Title: Uncharacterized oxidoreductase C26H5.09c (SPAC26H5.09c), Schizosaccharomyces pombe [O13991]

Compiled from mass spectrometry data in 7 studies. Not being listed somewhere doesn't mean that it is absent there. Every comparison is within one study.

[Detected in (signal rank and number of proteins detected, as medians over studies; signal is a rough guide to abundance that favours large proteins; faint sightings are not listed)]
- cultured cells  #420 of 1800 (4 studies, 300 to 780)

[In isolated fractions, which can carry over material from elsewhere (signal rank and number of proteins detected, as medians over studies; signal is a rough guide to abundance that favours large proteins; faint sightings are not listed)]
- cultured cells, culture medium  #600 of 2800 (1 study)

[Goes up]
- phosphate-free medium for 4 h vs before starvation, in Schizosaccharomyces pombe whole-cell lysates: 1.4×
- phosphate-free medium for 8 h vs before starvation, in Schizosaccharomyces pombe whole-cell lysates: 1.4×
- phosphate starvation for 12 h vs phosphate-replete medium, in culture medium of Schizosaccharomyces pombe cells grown in defined synthetic medium for 12 h: 5.9× (n=3)

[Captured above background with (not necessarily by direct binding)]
- Epe1-GFP pull-down vs untagged control, in anti-GFP pull-downs from Schizosaccharomyces pombe cells: 2.5× (n=3)